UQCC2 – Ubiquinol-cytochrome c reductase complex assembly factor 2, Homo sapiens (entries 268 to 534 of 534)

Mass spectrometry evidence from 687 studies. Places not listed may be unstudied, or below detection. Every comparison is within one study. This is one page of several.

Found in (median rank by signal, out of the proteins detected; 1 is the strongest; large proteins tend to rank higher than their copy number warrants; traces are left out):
  neural stem cells; no. 3700 of 8400 (2 studies, 3100 to 4400)
  urothelial tumor cells; no. 2500 of 3700 (1 study)
  WaGa cells (Homo sapiens with Merkel cell polyomavirus); no. 2600 of 4000 (1 study)
  DLD-1 cells; no. 3300 of 6600 (5 studies, 2300 to 5500)
  Ramos cells; no. 3000 of 5500 (4 studies, 2300 to 3800)
  Ewing sarcoma xenograft tumors (Homo sapiens with Mus musculus); no. 3100 of 5600 (1 study)
  HFFF2 cells (Homo sapiens with Human betaherpesvirus 5); no. 3400 of 6800 (1 study)
  lentoid bodies; no. 3800 of 8700 (1 study)
  cardiac organoids; no. 3000 of 5200 (2 studies, 2500 to 3500)
  SUM159PT cells; no. 3100 of 5500 (3 studies, 1900 to 3400)
  neutrophils; no. 2900 of 5000 (1 study)
  MM.1S cells; no. 3300 of 6400 (6 studies, 2100 to 5100)
  HBEC3-KT cells; no. 2800 of 4600 (1 study)
  hepatocytes; no. 3000 of 5100 (3 studies, 2300 to 3100)
  keratinocytes; no. 2700 of 4200 (1 study)
  SIG-M5 cells; no. 3200 of 5800 (1 study)
  foreskin fibroblasts; no. 3500 of 7200 (1 study)
  kidney tubulointerstitium; no. 3400 of 6800 (1 study)
  HEK293A cells; no. 2800 of 4400 (1 study)
  MOLT-4 cells; no. 3100 of 5600 (2 studies, 2900 to 3400)
  HUVEC; no. 3800 of 8500 (3 studies, 1800 to 4700)
  renal proximal tubular epithelial cells; no. 3600 of 7500 (1 study)
  CD34+ bone marrow cells; no. 2700 of 4100 (1 study)
  dermal microvascular endothelial cells; no. 3400 of 6700 (2 studies, 3000 to 3900)
  nasal epithelium ALI culture; no. 2800 of 4300 (1 study)
  CD8+ CAR-T cells; no. 3400 of 6400 (1 study)
  induced pluripotent stem cells; no. 3700 of 7800 (10 studies, middle half 3000 to 4200)
  MDA-MB-415 cells; no. 2700 of 4000 (1 study)
  dermal lymphatic endothelial cells; no. 2900 of 4600 (1 study)
  lung; no. 4200 of 9800 (2 studies, 3100 to 5300)
  OVCAR-8 cells; no. 3400 of 6300 (2 studies, 2700 to 4000)
  SK-MEL-239 cells; no. 2900 of 4700 (1 study)
  HFFF-TERT fibroblasts (Homo sapiens with Human betaherpesvirus 5); no. 3800 of 7800 (1 study)
  HepAD38 cells; no. 2800 of 4400 (1 study)
  brain microvascular endothelial cells; no. 3000 of 4900 (3 studies, 1700 to 3000)
  LM2 cells; no. 3600 of 7100 (1 study)
  peripheral blood leukocytes; no. 2800 of 4100 (1 study)
  dermal fibroblasts; no. 3300 of 5900 (5 studies, 1500 to 4400)
  hTERT RPE-1 cells; no. 3800 of 7800 (2 studies, 2800 to 4900)
  primary hepatocytes; no. 3200 of 5400 (2 studies, 2800 to 3500)
  JJN-3 cells; no. 4000 of 8400 (1 study)
  osteoblasts; no. 3700 of 7100 (1 study)
  renal proximal tubular epithelial cells (Homo sapiens with BK polyomavirus); no. 3800 of 7500 (1 study)
  1321N1 cells; no. 4500 of 11000 (1 study)
  MV4-11 cells; no. 3600 of 6700 (4 studies, 1300 to 4000)
  dental pulp stem cells; no. 2900 of 4400 (1 study)
  low-grade serous ovarian carcinoma cell lines; no. 3200 of 5500 (1 study)
  MEL202 R625G-DEG cells; no. 3900 of 7900 (1 study)
  nasal epithelium ALI culture (Homo sapiens with Severe acute respiratory syndrome coronavirus 2); no. 2900 of 4300 (1 study)
  liver sinusoidal endothelial cells; no. 3600 of 6800 (1 study)
  colon; no. 3100 of 4800 (3 studies, 2800 to 3600)
  A-498 cells; no. 3800 of 7400 (1 study)
  MCF10A cells; no. 3800 of 7300 (4 studies, 2100 to 4500)
  AML blasts; no. 3400 of 5800 (2 studies, 3000 to 3800)
  A549-hACE2 cells; no. 3600 of 6700 (1 study)
  A549 cells (Homo sapiens with Human adenovirus C serotype 5); no. 3300 of 5600 (1 study)
  A431 cells; no. 4000 of 7900 (3 studies, 1500 to 4200)
  pluripotent stem cells; no. 3400 of 5600 (1 study)
  hippocampal graft (Homo sapiens with Mus musculus); no. 3900 of 7600 (1 study)
  PLB-985 cells; no. 3400 of 5900 (1 study)
  A2780 cells; no. 3900 of 7600 (2 studies, 3700 to 4100)
  PSN1 cells; no. 4200 of 8900 (1 study)
  A549-hACE2 cells (Homo sapiens with Severe acute respiratory syndrome coronavirus 2); no. 3700 of 6700 (1 study)
  kidney tubular epithelial cells; no. 4300 of 9200 (1 study)
  bladder cancer cell lines; no. 3100 of 4900 (1 study)
  CD4+ CAR-T cells; no. 3200 of 5100 (1 study)
  SK-N-SH cells (Homo sapiens with Severe acute respiratory syndrome coronavirus 2); no. 3100 of 4600 (1 study)
  aortic endothelial cells; no. 4200 of 8600 (1 study)
  HFFF2 cells; no. 3700 of 6700 (1 study)
  MIA PaCa-2 cells; no. 3600 of 6500 (6 studies, 2400 to 5100)
  acute myeloid leukemia cells; no. 3000 of 4300 (1 study)
  trophectoderm-like cells; no. 4200 of 8600 (1 study)
  ERα-CALUX cells; no. 3100 of 4700 (1 study)
  iPSC-derived neural cells; no. 4100 of 8300 (1 study)
  pancreas; no. 3600 of 6200 (3 studies, 770 to 4200)
  cardiac endothelial cells; no. 4200 of 8400 (1 study)
  Capan-2 cells; no. 3200 of 4900 (1 study)
  PNT1A cells; no. 3300 of 5300 (1 study)
  urinary bladder; no. 3100 of 4600 (1 study)
  H4 cells; no. 3300 of 5100 (1 study)
  NB4 cells; no. 3200 of 4900 (2 studies, 2700 to 3800)
  melanoma; no. 4000 of 7300 (1 study)
  A549-ACE2 cells (Homo sapiens with Severe acute respiratory syndrome coronavirus 2); no. 3300 of 5200 (1 study)
  fibroblasts; no. 4000 of 7600 (1 study)
  pancreatic cancer cells; no. 3900 of 7000 (2 studies, 3400 to 4400)
  SK-MEL-147 cells; no. 4100 of 8000 (1 study)
  EOL-1 cells; no. 3600 of 5900 (1 study)
  iPSC-derived astrocytes (Homo sapiens with JC polyomavirus); no. 4000 of 7600 (1 study)
  embryoid bodies; no. 4000 of 7200 (1 study)
  ovarian tumor; no. 4000 of 7300 (3 studies, 3600 to 4400)
  A549-ACE2 cells; no. 3300 of 5100 (1 study)
  NCI-H660 cells; no. 4600 of 9500 (1 study)
  UT-7 cells; no. 3600 of 5900 (1 study)
  liver endothelial cells; no. 4300 of 8400 (1 study)
  SD-1 cells; no. 3600 of 5700 (1 study)
  lung endothelial cells; no. 4300 of 8500 (1 study)
  JeKo-1 cells; no. 3500 of 5500 (1 study)
  liver; no. 3300 of 4900 (9 studies, middle half 2800 to 3700)
  kidney endothelial cells; no. 4400 of 8500 (1 study)
  transplanted colon organoids; no. 3200 of 4700 (1 study)
  SCaBER cells; no. 3500 of 5400 (1 study)
  pancreatic neuroendocrine neoplasm; no. 4000 of 7000 (1 study)
  choroid plexus organoids; no. 3800 of 6300 (1 study)
  synovial fibroblasts; no. 3700 of 6000 (1 study)
  blood outgrowth endothelial cells; no. 4400 of 8300 (1 study)
  NB1 cells; no. 4400 of 8300 (2 studies, 3800 to 5000)
  OCI-Ly1 cells; no. 4300 of 7900 (1 study)
  LS180 cells; no. 5000 of 11000 (1 study)
  mesenchymal stem cells; no. 4100 of 7200 (2 studies, 3400 to 4700)
  TEX cells; no. 4000 of 6800 (1 study)
  OCI-AML2 cells; no. 3500 of 5200 (2 studies, 2900 to 4200)
  naive T cells; no. 3600 of 5400 (1 study)
  U937 cells; no. 3900 of 6400 (3 studies, 2600 to 4900)
  umbilical vein endothelial cells; no. 3800 of 5900 (2 studies, 3600 to 4000)
  CD34+ hematopoietic stem/progenitor cells; no. 4100 of 7000 (1 study)
  DU145 cells; no. 3900 of 6200 (2 studies, 3400 to 4400)
  bone marrow mesenchymal stromal cells; no. 3800 of 5800 (1 study)
  KG-1 cells; no. 3800 of 6000 (1 study)
  U1 cells (Homo sapiens with Human immunodeficiency virus 1); no. 4000 of 6400 (1 study)
  brain endothelial cells; no. 4600 of 8500 (1 study)
  SKOV3-IP1 cells; no. 3900 of 6300 (1 study)
  telencephalic organoids; no. 3800 of 5900 (1 study)
  glioma stem cells; no. 4600 of 8500 (2 studies, 4300 to 4900)
  CA1 region of hippocampus; no. 3700 of 5300 (1 study)
  HFFF-TERT fibroblasts; no. 4200 of 6900 (2 studies, 3500 to 4900)
  iPSC-derived midbrain progenitor cells; no. 4100 of 6700 (1 study)
  Kasumi-1 cells; no. 3900 of 5900 (1 study)
  NCI-H1975 cells; no. 4500 of 7900 (1 study)
  MelJuSo cells; no. 4200 of 6700 (1 study)
  vertebra; no. 3800 of 5700 (1 study)
  MM6 cells; no. 3900 of 5900 (1 study)
  OV81.2 cells; no. 4300 of 7200 (1 study)
  HFFF-TERT fibroblasts (Homo sapiens with Vaccinia virus); no. 4300 of 6900 (2 studies, 3600 to 5000)
  SK-MEL-28 cells; no. 5300 of 11000 (1 study)
  breast; no. 4400 of 7300 (1 study)
  NCI-H929 cells; no. 4800 of 8500 (1 study)
  EA.hy926 cells; no. 4600 of 7900 (2 studies, 2900 to 6300)
  SW1463 cells; no. 4800 of 8600 (1 study)
  exocrine pancreas parenchyma; no. 4000 of 5900 (1 study)
  skin tumor; no. 4200 of 6500 (1 study)
  MDA-MB-231-LM2 cells; no. 3900 of 5600 (1 study)
  SET-2 cells; no. 4000 of 5900 (1 study)
  OCI-AML5 cells; no. 4000 of 5900 (1 study)
  SKM-1 cells; no. 4000 of 6000 (1 study)
  ML-2 cells; no. 4000 of 5800 (1 study)
  THP-1 macrophages (Homo sapiens with Vaccinia virus); no. 4500 of 7200 (1 study)
  BJ-5ta cells; no. 4300 of 6400 (1 study)
  synovial membrane; no. 4500 of 7000 (1 study)
  LPS141 cells; no. 4400 of 6600 (1 study)
  fibroblasts (Homo sapiens with human cytomegalovirus); no. 4400 of 6600 (1 study)
  Mono-Mac-6 cells; no. 4200 of 6000 (1 study)
  enteroids; no. 4300 of 6300 (1 study)
  cervical squamous cell carcinoma cells; no. 4300 of 6300 (1 study)
  KBM-7 cells; no. 4700 of 7500 (1 study)
  hepatic stellate cells; no. 4400 of 6400 (1 study)
  HFFF-TERT fibroblasts (Homo sapiens with human cytomegalovirus); no. 4700 of 7300 (1 study)
  ARPE-19 cells; no. 5100 of 8300 (1 study)
  SW1990 cells; no. 4700 of 7000 (1 study)
  MDA-MB-468 cells; no. 5200 of 8800 (2 studies, 4600 to 5900)
  placenta barrier model; no. 4800 of 7200 (1 study)
  OECM-1 cells; no. 4600 of 6700 (1 study)
  KCNR cells; no. 5400 of 8700 (1 study)
  iPSC-derived retinal pigment epithelium; no. 5000 of 7600 (1 study)
  Ewing sarcoma cells; no. 4900 of 7300 (1 study)
  retinal pigment epithelium; no. 4900 of 7100 (1 study)
  MAST109 cells; no. 5500 of 8700 (1 study)
  LS1034 cells; no. 5500 of 7900 (1 study)
  Mast97 cells; no. 5900 of 8700 (1 study)
  head and neck squamous cell carcinoma tumor; no. 6100 of 9200 (1 study)

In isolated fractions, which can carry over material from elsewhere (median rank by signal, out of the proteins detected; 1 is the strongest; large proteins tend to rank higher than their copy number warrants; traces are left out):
  HCT116 cells, mitochondria; no. 340 of 1900 (2 studies, 270 to 410)
  K562 cells, mitochondria soluble fraction; no. 400 of 2200 (1 study)
  HAP1 cells, mitochondria; no. 450 of 2700 (1 study)
  K562 cells, mitochondria; no. 480 of 3100 (1 study)
  K562 cells, mitochondria insoluble fraction; no. 450 of 2700 (1 study)
  HEK293T cells, mitochondria; no. 500 of 2800 (3 studies, 260 to 590)
  U2OS cells, mitochondria-enriched membranes; no. 630 of 3900 (1 study)
  SK-N-AS cells, plasma membrane; no. 710 of 4400 (1 study)
  HEK293 cells, mitochondria; no. 640 of 2800 (5 studies, 150 to 760)
  neuroblastoma xenograft, plasma membrane; no. 930 of 4300 (1 study)
  MDA-MB-231 cells, nucleus; no. 1000 of 4600 (1 study)
  U2OS cells, mitochondrial membranes; no. 890 of 3600 (1 study)
  SK-N-BE(2)-C cells, plasma membrane; no. 1200 of 4900 (1 study)
  PC-3 cells, membranes; no. 1300 of 4600 (1 study)
  spinal cord, synaptoneurosomes; no. 1500 of 5500 (1 study)
  IMR-90 cells, soluble fraction; no. 2100 of 7100 (1 study)

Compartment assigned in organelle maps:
  mitochondrion; U2OS cells, NCI-H1568 cells, NCI-H1975 cells, NCI-H2009 cells, NCI-H727 cells, Flp-In 293 cells, MRC-5 cells, fibroblasts, HFFF2 cells, HEK293 cells, THP-1 cells, iNeurons, A549 cells

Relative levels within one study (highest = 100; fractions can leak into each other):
  SK-BR-3 cells 100, BT-549 cells 56, LCC2 cells 53, HCC1569 cells 40, down to HCC1954 cells 29
  HCC1419 cells 100, T47D cells 38, HCC1143 cells 37, MDA-MB-157 cells 34, down to SUM149PT cells 26
  HEL92.1.7 cells 100, HL-60 cells 100, PL-21 cells 84, ME-1 cells 84, down to RS4;11 cells 13
  SK-MEL-3 cells 100, RPMI-7951 cells 55, A375 cells 51, SH-4 cells 40, down to SK-MEL-1 cells 29
  MN-60 cells 100, TANOUE cells 97, P12-ICHIKAWA cells 85, 697 cells 78, down to SUP-B15 cells 30
  KYSE-270 cells 100, SU.86.86 cells 79, TT cells 42, COR-L24 cells 31
  HepG2 cells 100, HuH-1 cells 85, PLC/PRF/5 cells 83, Huh7 cells 75, down to HuH-6 cells 21
  NCI-H2030 cells 100, BLM cells 88, A431 cells 61, MCF7 cells 60, down to LPS141 cells 40
  AsPC-1 cells 100, MIA PaCa-2 cells 73, HPAC cells 63, PANC-1 cells 56, down to SW1990 cells 17
  HepG2 cells 100, HuH-1 cells 85, PH5CH-LTm cells 85, PLC/PRF/5 cells 83, down to Huh-6 cells 21
  OVSAHO cells 100, KURAMOCHI cells 64, JHOC-5 cells 42, SK-OV-3 cells 32, down to ES-2 cells 19
  fractions of MDA-MB-231 cells: motile vesicles 100, blebbisomes 80, large extracellular vesicles 8

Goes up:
  6 Gy irradiation (48 h) vs untreated, in PBRM1 knockout cells [human 1BR3-hTERT immortalized fibroblasts]: 1.6× (n=2)
  vemurafenib (24 h) vs untreated [human A375 melanoma cells]: 2.2× (n=3)
  SARS-CoV-2 infection vs mock [primary human brain astrocytes cultured from healthy cortical tissue]: 1.5× (n=3)
  HIV-1 and SARS-CoV-2 co-infection vs mock [primary human brain astrocytes cultured from healthy cortical tissue]: 1.7× (n=3)
  adipogenic differentiation (14 days) vs undifferentiated [human bone marrow-derived mesenchymal stromal cells expanded in culture]: 3.8× (n=5)
  covalent PIN1 inhibitor CL41 vs DMSO [cultured human cells]: 1.3× (n=2)
  conversion into adipocyte-like cells vs non-converted fibroblasts [normal human dermal fibroblasts cultured in vitro]: 9.8× (n=6)
  rosiglitazone vs solvent control [adipocytes differentiated in culture from stromal vascular fraction cells of human subcutaneous adipose tissue]: 2.8× (n=7)
  gefitinib-resistant HCC827/GR vs parental HCC827 [human HCC827 lung adenocarcinoma cells]: 1.6× (n=3)
  40 µM berberine vs DMSO control [human HCT116 colon cancer cells]: 2.3× (n=3, technical repeats)
  hypoxia (1% O2, 1 week) vs normoxia (21% O2) [human HEK293 wild-type cells]: 1.6× (n=3)
  chronic heat stress 39 °C for 1 day vs 37 °C, wild type [human HEK293T cells]: 1.7× (n=3)
  chronic heat stress 39 °C for 1 day vs 37 °C, Hsp90α knockout [human HEK293T cells]: 1.9× (n=3)
  HCMV infection (48 h) vs mock, in wild-type cells [human HFF-1 foreskin fibroblasts]: 1.9× (n=4)
  HCMV infection (72 h) vs mock, in wild-type cells [human HFF-1 foreskin fibroblasts]: 2.1× (n=4)
  PHD2 and GSTP1 double knockout vs control [human HT29 colorectal cancer cells]: 1.5× (n=3)
  day 7 vs day 0 of differentiation [human imBMEP-A immortalized bone marrow erythroid progenitor cells]: 2.2× (n=8)
  Inflachromene (5 days) vs untreated [proliferative early-passage human IMR90 lung fibroblasts]: 2.4× (n=3)
  day 7 of neuronal induction vs undifferentiated iPSCs [human iPSC-derived cells carrying doxycycline-inducible NGN2, cultured feeder-free]: 1.8× (n=3)
  day 14 of neuronal induction vs undifferentiated iPSCs [human iPSC-derived cells carrying doxycycline-inducible NGN2, cultured feeder-free]: 1.6× (n=3)
  day 5 vs day 3 of doxycycline-induced NGN3 differentiation [human NGN3-inducible iPSC-derived neurons (NGN3m line) differentiated in culture]: 2× (n=3)
  day 11 of differentiation vs day 0 iPSCs [human Ff-I01 iPSCs differentiated into hepatocyte-like cells in 2D culture]: 1.4× (n=3)
  day 13 of differentiation vs day 0 iPSCs [human Ff-I01 iPSCs differentiated into hepatocyte-like cells in 2D culture]: 1.9× (n=3)
  day 17 of differentiation vs day 0 iPSCs [human Ff-I01 iPSCs differentiated into hepatocyte-like cells in 2D culture]: 3.2× (n=2)
  day 21 of differentiation vs day 0 iPSCs [human Ff-I01 iPSCs differentiated into hepatocyte-like cells in 2D culture]: 2.2× (n=3)
  doxycycline-induced CTTN knockdown vs uninduced [Mel-167 circulating melanoma tumor cell line with doxycycline-inducible CTTN shRNA]: 2.2× (n=3)
  E14 (1 µM, 18 h) vs DMSO [human MM.1S multiple myeloma cells]: 1.8× (n=4)
  crenolanib plus HPI-1 combination vs DMSO control [human MOLM-14 acute myeloid leukemia cells]: 1.3× (n=3)
  ALAS1 sgRNA vs scrambled sgRNA, 4 days after doxycycline [human OCI-AML3 acute myeloid leukemia cells with doxycycline-induced sgRNA expression]: 1.5× (n=4)
  day 59 duct-like organoids vs day 13 pancreatic progenitors [pancreatic cells differentiated in vitro from human embryonic stem cell line HUES8]: 1.3× (n=3)
  differentiation for 10 days vs undifferentiated, wild type [human SH-SY5Y neuroblastoma cells]: 1.9× (n=3)
  FB23-2 (8 µM, 24 h) vs DMSO [patient-derived SU-DIPGXIII diffuse midline glioma cells]: quantified only in FB23-2 (n=3)
  PMA-differentiated M0 macrophages vs undifferentiated THP-1 monocytes [PMA-differentiated human THP-1 macrophages vs human THP-1 cells]: 2.1× (n=3)
  DON vs untreated [human U937 promonocytic cells]: 1.4× (n=3)
  DON plus prostratin vs untreated [human U937 promonocytic cells]: 1.3× (n=3)
  TBXT-inhibiting DARPin D4 vs control DARPin E3_5, both with non-targeting sgRNA [human UM-Chor1 chordoma cells expressing Cas9]: 1.7× (n=3)

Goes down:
  SARS-CoV-2 infection (24 h) vs mock [human Calu-3 cells]: 1.4× (n=3)
  IMT1 (96 h) vs untreated [cultured human cancer cells]: 1.6× (n=5)
  day 43 vs day 0 of differentiation [human cerebral organoids derived from stem cells]: 1.3× (n=4)
  day 120 vs day 0 of differentiation [human cerebral organoids derived from stem cells]: 1.5× (n=4)
  WEHI-092 (10 µM, 6 h) vs DMSO [human DLD-1 colorectal cancer cells]: 1.7× (n=5)
  WEHI-092 (6 h) vs DMSO [human DLD-1 colorectal adenocarcinoma cells]: 1.7× (n=5)
  GTPBP8 knockout vs wild type [mitochondria isolated from human HEK293 cells]: 1.8× (n=3)
  COX6B1 knockout vs wild type [human HEK293 cells]: 2.5× (n=3)
  ATP5F1B knockout vs wild type [human HEK293 cells]: 2.3× (n=3)
  SDHA knockout vs control [human HEK293 cells]: 1.9× (n=3)
  MG132 vs DMSO in cysteine-free medium [human HEK293T cells]: 1.6× (n=4)
  Ngn2-induced neurons (18 days) vs hiPSCs [human hiPSC-derived Ngn2-induced neurons vs human hiPSCs]: 4.2× (n=2)
  apical-out suspension culture vs Matrigel culture, both in differentiation medium for 6 days [human jejunal enteroids derived from adult stem cells]: 2.9× (n=4)
  MYLIP knockdown vs non-targeting control [lysosomes isolated by Lyso-IP from human K562 CRISPRi cells (total lysosomal extract)]: 1.3× (n=3)
  LNCaP prostate cancer cells vs benign RWPE-1 cells, both in MEM [human LNCaP prostate cancer cells vs human RWPE-1 benign prostate epithelial cells]: 2.5× (n=3)
  TR-57 (150 nM, 48 h) vs DMSO vehicle [human MDA-MB-231 triple-negative breast cancer cells]: 1.6× (n=11)
  PC3 prostate cancer cells vs benign RWPE-1 cells, both in MEM [human PC3 prostate cancer cells vs human RWPE-1 benign prostate epithelial cells]: 1.5× (n=3)
  JNJ-64619178 plus indisulam (96 h) vs DMSO [human PSN1 pancreatic cancer cells]: 2.1× (n=8)
  STAU1 knockdown vs control [human RD embryonal rhabdomyosarcoma cells]: 2.1× (n=3)

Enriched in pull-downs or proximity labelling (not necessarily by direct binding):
  HA-SARS-CoV ORF9b pull-down vs control pull-down [anti-HA pull-downs from human A549 cells expressing HA-tagged viral proteins]: 6.1× (n=4)
  TMEM126A-Flag pull-down vs wild-type control, digitonin [anti-FLAG pull-downs from human cultured cells]: 2.1× (n=3)
  COX4-FLAG pull-down vs untagged control [anti-FLAG pull-downs from human HEK293 cells]: 3.2× (n=3)
  MTS-APEX2 labelling pull-down vs negative control [streptavidin pull-downs of biotin-labelled proteins from human HEK293 cells expressing mitochondrial matrix-targeted APEX2]: quantified only in MTS-APEX2 (n=3)
  NDUFAB1-FLAG pull-down vs wild-type control pull-down [anti-FLAG pull-downs from human HEK293T cells]: 6.1× (n=3)
  AFG3L2-His pull-down vs cells without His-tagged bait [anti-His pull-downs from human HEK293T Flp-In T-REx cells after DSP cross-linking and digitonin lysis]: 3.6× (n=4)
  AFG3L2 E408Q-His pull-down vs cells without His-tagged bait [anti-His pull-downs from human HEK293T Flp-In T-REx cells after DSP cross-linking and digitonin lysis]: 2.9× (n=4)
  hydroxylamine-treated vs no-hydroxylamine control, oleic acid-treated cells [acyl-biotin exchange pull-downs from human umbilical vein endothelial cells (HUVEC)]: quantified only in OA +HA (n=2)

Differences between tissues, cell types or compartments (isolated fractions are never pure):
  density fraction 7 (mitochondria-enriched EVs) vs fraction 4 (endo-lysosomal-enriched EVs) [extracellular vesicles isolated by density gradient from postmortem brain tissue of individuals with Alzheimer's disease]: 2.6× higher (n=8)
  membrane/organelle fraction vs cytosol, resting cells [Homo sapiens CD4+ T cells]: 7× higher (n=3)
  HT-29 cells vs iPSCs [Homo sapiens]: 1.5× higher (n=3)
  KURAMOCHI vs OVSAHO cells [Homo sapiens]: 1.5× lower (n=6)
  KURAMOCHI vs NIHOVCAR3 cells [Homo sapiens]: 2.5× higher (n=6)
  KURAMOCHI vs CAOV3 cells [Homo sapiens]: 2.6× higher (n=6)